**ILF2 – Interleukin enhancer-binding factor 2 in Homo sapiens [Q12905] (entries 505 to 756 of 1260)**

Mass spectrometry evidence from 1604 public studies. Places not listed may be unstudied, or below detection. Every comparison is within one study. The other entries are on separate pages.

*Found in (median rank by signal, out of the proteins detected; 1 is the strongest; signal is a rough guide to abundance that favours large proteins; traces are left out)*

- SUIT-2.028 cells; rank 290 of 1700 (1 study)
- epidermal keratinocytes; rank 380 of 2900 (3 studies, 220 to 480)
- bronchial epithelial cells (Homo sapiens with Severe acute respiratory syndrome-related coronavirus); rank 510 of 5400 (1 study)
- LM2 cells; rank 600 of 7400 (1 study)
- iPSC-derived midbrain progenitor cells; rank 570 of 6700 (1 study)
- kidney tubular epithelial cells; rank 670 of 9200 (1 study)
- skin fibroblasts; rank 440 of 3900 (10 studies, middle half 380 to 680)
- 143B cells; rank 470 of 4500 (1 study)
- SNU-C5 cells; rank 620 of 8000 (1 study)
- ACHN cells; rank 410 of 3400 (1 study)
- endothelial cells; rank 360 of 2700 (2 studies, 260 to 460)
- PL45 cells; rank 350 of 2500 (1 study)
- SK-MEL-2 cells; rank 570 of 6600 (1 study)
- UMRC-2 cells; rank 350 of 2400 (1 study)
- blastocyst; rank 540 of 5800 (1 study)
- melanoma; rank 610 of 7300 (3 studies, 440 to 680)
- menstrual blood-derived mesenchymal stem cells; rank 260 of 1300 (1 study)
- HaCaT cells; rank 340 of 2300 (10 studies, middle half 200 to 680)
- HPAC cells; rank 350 of 2400 (3 studies, 340 to 410)
- ABC-1 cells; rank 410 of 3300 (1 study)
- Tig120 fibroblasts; rank 420 of 3500 (1 study)
- stem cell-derived cardiomyocyte aggregates; rank 450 of 4000 (1 study)
- HPDE cells; rank 360 of 2500 (1 study)
- maternal-fetal contact region; rank 250 of 1200 (1 study)
- bone marrow leukemic blasts; rank 340 of 2200 (1 study)
- dermal lymphatic endothelial cells; rank 490 of 4600 (1 study)
- SNU-423 cells; rank 590 of 6600 (1 study)
- nasal epithelium ALI culture (Homo sapiens with Severe acute respiratory syndrome coronavirus 2); rank 480 of 4300 (1 study)
- A549-hACE2 cells; rank 590 of 6700 (1 study)
- cardiac microtissue; rank 420 of 3300 (1 study)
- tonsil; rank 440 of 3600 (2 studies, 310 to 560)
- placenta; rank 290 of 1600 (3 studies, 260 to 300)
- intestinal epithelial cell monolayers; rank 540 of 5500 (1 study)
- retina; rank 470 of 4100 (2 studies, 300 to 640)
- myotubes; rank 370 of 2500 (3 studies, 280 to 490)
- A549-hACE2 cells (Homo sapiens with Severe acute respiratory syndrome coronavirus 2); rank 600 of 6700 (1 study)
- colon; rank 480 of 4300 (9 studies, middle half 450 to 660)
- BT-549 cells; rank 560 of 5900 (4 studies, 240 to 1100)
- epidermis of skin equivalent; rank 440 of 3700 (1 study)
- circulating osteoprogenitor cells; rank 390 of 2900 (1 study)
- THP-1 cells (Homo sapiens with Semliki Forest virus); rank 520 of 4900 (1 study)
- olfactory mucosa; rank 430 of 3300 (1 study)
- Huh1 cells; rank 570 of 5900 (2 studies, 410 to 720)
- NCI-H1650 cells; rank 430 of 3300 (1 study)
- olfactory neuroepithelial cells; rank 400 of 2900 (1 study)
- hTERT-BJ-5ta fibroblasts; rank 360 of 2300 (1 study)
- bladder cancer cell lines; rank 520 of 4900 (1 study)
- MDA-MB-415 cells; rank 470 of 4000 (1 study)
- colon organoids; rank 430 of 3300 (3 studies, 280 to 530)
- iPSC-derived midbrain dopaminergic neurons; rank 620 of 6800 (2 studies, 210 to 1000)
- NCI-H292 cells; rank 340 of 2000 (1 study)
- NCM460 cells; rank 280 of 1300 (1 study)
- cerebellar white matter; rank 230 of 890 (1 study)
- C-33 A cells; rank 280 of 1400 (1 study)
- adrenal gland; rank 610 of 6300 (3 studies, 250 to 630)
- lung alveoli; rank 320 of 1700 (1 study)
- AGS cells; rank 560 of 5300 (3 studies, 180 to 570)
- HFFF-TERT fibroblasts (Homo sapiens with Vaccinia virus); rank 640 of 6900 (2 studies, 390 to 890)
- Huh7 cells (Homo sapiens with MERS coronavirus); rank 640 of 6900 (1 study)
- A549 cells (Homo sapiens with Simian adenovirus Y25 with Severe acute respiratory syndrome coronavirus 2); rank 620 of 6400 (1 study)
- cytotrophoblast progenitor cells; rank 420 of 2900 (1 study)
- cultured breast cell line; rank 650 of 6900 (1 study)
- HGEK-16 gingival keratinocytes (Homo sapiens with Aggregatibacter actinomycetemcomitans); rank 450 of 3300 (1 study)
- HFF-1 cells (Homo sapiens with Monkeypox virus); rank 430 of 3000 (1 study)
- bone marrow mesenchymal progenitor cells; rank 460 of 3500 (1 study)
- bronchial epithelial cells (Homo sapiens with Severe acute respiratory syndrome coronavirus 2); rank 580 of 5400 (1 study)
- OV81.2 cells; rank 670 of 7200 (1 study)
- umbilical cord blood; rank 370 of 2200 (1 study)
- HFFF-TERT fibroblasts (Homo sapiens with Human betaherpesvirus 5); rank 660 of 7000 (2 studies, 540 to 790)
- skin organoid epidermis; rank 670 of 7100 (1 study)
- Caki-1 cells; rank 380 of 2200 (3 studies, 220 to 590)
- breast cell lines; rank 390 of 2300 (1 study)
- HPAF-II cells; rank 500 of 3800 (2 studies, 440 to 560)
- cerebellum; rank 490 of 3700 (5 studies, 430 to 710)
- H226 cells; rank 450 of 3100 (1 study)
- THP-1 cells (Homo sapiens with Mycobacterium marinum); rank 450 of 3100 (1 study)
- fibroblasts (Homo sapiens with Human betaherpesvirus 5); rank 680 of 6900 (1 study)
- SNU-387 cells; rank 650 of 6300 (2 studies, 470 to 830)
- tumor-associated macrophages; rank 560 of 4700 (2 studies, 490 to 620)
- OMM2.5 cells; rank 480 of 3400 (1 study)
- HCA2 fibroblasts; rank 360 of 2000 (1 study)
- HPNE cells; rank 580 of 4900 (1 study)
- KM12L4a cells; rank 620 of 5600 (1 study)
- pelvis; rank 610 of 5400 (1 study)
- H1975 cells; rank 450 of 3000 (1 study)
- Huh7 cells (Homo sapiens with Zika virus); rank 350 of 1800 (1 study)
- colorectal adenoma; rank 600 of 5200 (2 studies, 260 to 930)
- Caki-2 cells; rank 470 of 3300 (1 study)
- bone marrow mesenchymal stromal cells; rank 580 of 4800 (2 studies, 440 to 710)
- exocrine pancreas parenchyma; rank 420 of 2500 (1 study)
- granulosa cells; rank 530 of 4000 (4 studies, 210 to 600)
- MDA-MB-435 cells; rank 380 of 2000 (1 study)
- MDA-MB-436 cells; rank 340 of 1600 (1 study)
- jejunal mucosa; rank 680 of 6400 (1 study)
- SK-N-SH cells (Homo sapiens with Severe acute respiratory syndrome coronavirus 2); rank 580 of 4600 (1 study)
- intrahepatic cholangiocarcinoma cell lines; rank 440 of 2700 (1 study)
- dorsal subventricular zone; rank 240 of 770 (1 study)
- synovial membrane; rank 730 of 7000 (1 study)
- synovial fibroblasts; rank 490 of 3200 (2 studies, 240 to 740)
- upper respiratory tract swabs (Homo sapiens with Severe acute respiratory syndrome coronavirus 2); rank 310 of 1200 (1 study)
- cartilage chondrocytes; rank 490 of 3100 (1 study)
- subplate; rank 260 of 830 (1 study)
- stem cell-derived islets; rank 610 of 4700 (1 study)
- myoblasts; rank 460 of 2700 (2 studies, 350 to 580)
- coronary artery endothelial cells; rank 560 of 3900 (4 studies, 260 to 690)
- lung adenocarcinoma cells; rank 680 of 5600 (3 studies, 130 to 780)
- Hs 766T cells; rank 440 of 2400 (2 studies, 410 to 480)
- trophoblast stem cells; rank 660 of 5200 (2 studies)
- CHP-212 cells; rank 400 of 1900 (1 study)
- RPTEC/TERT1 cells; rank 530 of 3300 (2 studies, 420 to 640)
- transplanted colon organoids; rank 630 of 4700 (1 study)
- pancreas; rank 550 of 3600 (6 studies, 320 to 1200)
- EBC-1 cells; rank 650 of 5000 (2 studies, 610 to 690)
- GSC456 glioblastoma stem cells; rank 780 of 7000 (1 study)
- AMO-1 cells; rank 580 of 3900 (2 studies, 190 to 980)
- skin; rank 540 of 3400 (11 studies, middle half 340 to 700)
- vertebra; rank 700 of 5700 (1 study)
- endometrial organoids; rank 300 of 1100 (1 study)
- Capan-2 cells; rank 460 of 2400 (3 studies, 410 to 510)
- oral squamous cell carcinoma; rank 630 of 4600 (1 study)
- differentiated neural progenitor cells; rank 720 of 5900 (1 study)
- head and neck squamous cell carcinoma tumor; rank 900 of 9200 (1 study)
- Huh7 cells (Homo sapiens with Poliovirus); rank 400 of 1800 (1 study)
- pancreatic stellate cells; rank 500 of 2800 (2 studies, 290 to 710)
- skeletal muscle myotubes; rank 560 of 3400 (2 studies, 450 to 660)
- breast; rank 450 of 2300 (6 studies, 340 to 680)
- K029A cells; rank 780 of 6600 (1 study)
- low-grade serous ovarian carcinoma cell lines; rank 710 of 5500 (1 study)
- myoblasts (Homo sapiens with Zika virus); rank 550 of 3300 (1 study)
- urinary bladder; rank 530 of 3100 (2 studies)
- lung; rank 540 of 3200 (10 studies, middle half 440 to 600)
- NCI-H929 cells; rank 890 of 8500 (1 study)
- bronchial epithelial cells; rank 590 of 3700 (3 studies, 460 to 720)
- pancreatic ductal adenocarcinoma cells; rank 370 of 1400 (1 study)
- intracellular in epithelial cells (Pseudomonas aeruginosa with Homo sapiens); rank 630 of 4200 (1 study)
- HMEC-1 cells; rank 560 of 3300 (1 study)
- OKF6/TERT1 cells; rank 640 of 4100 (1 study)
- urothelial tumor cells; rank 610 of 3700 (1 study)
- naive B cells; rank 570 of 3300 (2 studies, 470 to 680)
- QH cells; rank 590 of 3500 (1 study)
- RERF-LC-KJ cells; rank 570 of 3300 (1 study)
- keratinocytes; rank 640 of 4100 (6 studies, 350 to 1100)
- AC16 cells (Homo sapiens with Severe acute respiratory syndrome coronavirus 2); rank 660 of 4400 (1 study)
- middle temporal gyrus; rank 570 of 3200 (1 study)
- meningioma; rank 400 of 1600 (2 studies, 310 to 500)
- melanoma tumor; rank 530 of 2700 (1 study)
- jejunal enterocytes; rank 800 of 6200 (1 study)
- bone marrow mesenchymal stem cells; rank 640 of 4000 (3 studies, 360 to 760)
- skin-derived mast cells; rank 650 of 4100 (1 study)
- kidney tubulointerstitium; rank 840 of 6800 (1 study)
- SiHa cells; rank 390 of 1400 (1 study)
- mesenchymal stem cells; rank 710 of 4800 (4 studies, 360 to 1400)
- urothelial tumoroids; rank 640 of 3800 (1 study)
- WI-38 cells; rank 520 of 2500 (1 study)
- monocyte-derived macrophages; rank 680 of 4300 (9 studies, middle half 500 to 760)
- articular chondrocytes; rank 650 of 4000 (2 studies, 500 to 800)
- MRC-5 cells (Homo sapiens with Simian adenovirus Y25 with Severe acute respiratory syndrome coronavirus 2); rank 800 of 5900 (1 study)
- sensorimotor cortex; rank 590 of 3200 (1 study)
- kidney tubules; rank 730 of 5000 (1 study)
- LN-18 cells; rank 490 of 2300 (1 study)
- brain; rank 710 of 4700 (5 studies, 470 to 1000)
- adrenal medulla; rank 510 of 2400 (1 study)
- pancreatic neuroendocrine neoplasm; rank 870 of 7000 (1 study)
- iPSC-derived macrophages; rank 700 of 4500 (4 studies, 250 to 910)
- HK-2 cells (Homo sapiens with Severe acute respiratory syndrome coronavirus 2); rank 690 of 4300 (1 study)
- cerebellar cortex; rank 350 of 1100 (2 studies, 180 to 530)
- dermal fibroblasts; rank 770 of 5300 (10 studies, middle half 640 to 880)
- internal thoracic artery endothelial cells; rank 580 of 3000 (1 study)
- CFPAC-1 cells; rank 490 of 2200 (2 studies, 440 to 540)
- MRC-5 cells; rank 640 of 3500 (3 studies, 340 to 940)
- HEK293T cells (Homo sapiens with Human immunodeficiency virus 1); rank 300 of 800 (1 study)
- induced hepatocytes; rank 820 of 5900 (1 study)
- monocytes; rank 580 of 2900 (4 studies, 290 to 990)
- colon mucosa; rank 660 of 3700 (4 studies, 420 to 810)
- honeycomb cyst airway; rank 640 of 3500 (1 study)
- metastatic pancreatic ductal adenocarcinoma tumor; rank 910 of 7000 (1 study)
- neural retina; rank 310 of 810 (1 study)
- kidney; rank 610 of 3100 (8 studies, middle half 480 to 720)
- placental villi (Homo sapiens with Zika virus); rank 620 of 3200 (1 study)
- pancreatic tumor; rank 780 of 5100 (4 studies, 670 to 810)
- RPMI-8226 cells; rank 770 of 4900 (3 studies, 150 to 1500)
- choroid plexus organoids; rank 880 of 6300 (1 study)
- LX-2 cells; rank 950 of 7300 (2 studies, 650 to 1200)
- glomeruli; rank 690 of 3800 (2 studies, 430 to 950)
- SiHa cells (Homo sapiens with Human papillomavirus type 16); rank 700 of 3900 (1 study)
- mitral valve; rank 610 of 3000 (1 study)
- stratum corneum; rank 660 of 3500 (1 study)
- adipose tissue mast cells; rank 610 of 3000 (1 study)
- mature scar; rank 420 of 1400 (1 study)
- dermis; rank 560 of 2500 (2 studies, 520 to 610)
- HFFF2 cells (Homo sapiens with Human betaherpesvirus 5); rank 940 of 6800 (1 study)
- spinal cord; rank 330 of 820 (1 study)
- occipital cortex; rank 700 of 3800 (1 study)
- MD55A3 cells; rank 1000 of 7700 (1 study)
- high-grade glioma; rank 670 of 3500 (2 studies, 440 to 910)
- skull bone marrow; rank 760 of 4300 (1 study)
- BeWo b30 cells; rank 730 of 4000 (1 study)
- skin mast cells; rank 620 of 2900 (1 study)
- HCC1937 cells; rank 740 of 4100 (1 study)
- fibroblasts (Homo sapiens with Murine respirovirus); rank 1000 of 7300 (1 study)
- ovary; rank 700 of 3600 (2 studies, 440 to 960)
- pancreatic islets; rank 800 of 4700 (3 studies, 680 to 1000)
- glomerulus; rank 500 of 1800 (5 studies, 430 to 550)
- bone marrow-derived mesenchymal stromal cells; rank 300 of 650 (1 study)
- blood neutrophils; rank 690 of 3500 (10 studies, middle half 660 to 750)
- placental villi; rank 670 of 3200 (1 study)
- epithelial cells; rank 630 of 2900 (1 study)
- HEK293T cells (Homo sapiens with Human immunodeficiency virus 2); rank 340 of 820 (1 study)
- esophagus; rank 620 of 2800 (6 studies, 480 to 1000)
- H292 cells; rank 480 of 1700 (1 study)
- RMG-1 cells; rank 600 of 2500 (1 study)
- iPSC-derived microglia; rank 830 of 4800 (4 studies, 470 to 1200)
- osteoblasts; rank 1000 of 7100 (1 study)
- monocyte-derived dendritic cells; rank 560 of 2100 (1 study)
- prostate; rank 610 of 2500 (3 studies, 300 to 880)
- epidermis; rank 560 of 2100 (4 studies, 360 to 900)
- intestinal organoid monolayers (Homo sapiens with microbial community); rank 980 of 6300 (1 study)
- podocytes; rank 630 of 2700 (2 studies, 590 to 680)
- breast lobules; rank 370 of 900 (1 study)
- MCF7-TR cells; rank 440 of 1300 (1 study)
- HFFF2 cells; rank 1000 of 6700 (1 study)
- luminal progenitor cells; rank 960 of 5800 (1 study)
- parietal cortex; rank 760 of 3700 (1 study)
- gingiva; rank 480 of 1400 (1 study)
- small airway; rank 650 of 2600 (1 study)
- coronary artery smooth muscle cells; rank 760 of 3600 (2 studies, 720 to 810)
- cultured adipocytes; rank 980 of 6000 (1 study)
- Purkinje cells; rank 760 of 3400 (1 study)
- appendix; rank 590 of 2000 (1 study)
- neutrophils; rank 700 of 2900 (5 studies, 600 to 800)
- medulla oblongata; rank 710 of 2900 (1 study)
- seminal vesicle; rank 560 of 1800 (1 study)
- foreskin fibroblasts; rank 720 of 3000 (3 studies, 360 to 2300)
- MSTO-211H spheroids; rank 250 of 360 (1 study)
- brown adipocytes; rank 740 of 3100 (1 study)
- intestinal organoids; rank 460 of 1200 (2 studies, 270 to 650)
- HFF cells infected with parasites (Toxoplasma gondii with Homo sapiens); rank 850 of 4000 (1 study)
- bile duct; rank 710 of 2800 (2 studies, 590 to 820)
- esophageal epithelium; rank 670 of 2500 (1 study)
- exocrine pancreas; rank 1000 of 5800 (2 studies, 940 to 1100)
- lymph node; rank 610 of 2000 (1 study)
- anterior lens capsule; rank 1000 of 5500 (1 study)
- vestibular schwannoma; rank 320 of 530 (1 study)
- pelvis bone marrow; rank 1000 of 5500 (1 study)
- pheochromocytoma cells; rank 830 of 3600 (1 study)
- iPSC-derived cardioids; rank 940 of 4600 (1 study)
- liver; rank 950 of 4700 (21 studies, middle half 830 to 1000)
- gastric tumor tissue immune cells; rank 560 of 1600 (1 study)
- tumor; rank 1100 of 6200 (1 study)
- chorionic villi; rank 470 of 1100 (2 studies, 260 to 690)
- liver spheroids; rank 860 of 3700 (2 studies, 760 to 960)
- pancreatic tumor stroma; rank 620 of 1900 (1 study)